Aedes aegypti 5579902 (Tyrosine--tRNA ligase) [A0A1S4EXQ5]

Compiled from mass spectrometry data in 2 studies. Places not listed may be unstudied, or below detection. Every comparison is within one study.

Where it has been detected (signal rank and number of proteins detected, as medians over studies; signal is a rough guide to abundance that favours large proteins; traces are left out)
embryo (Aedes aegypti with Wolbachia pipientis): no. 510 of 1000 (1 study)
testis (Aedes aegypti with Wolbachia pipientis): no. 940 of 2400 (1 study)
larva: no. 580 of 860 (1 study)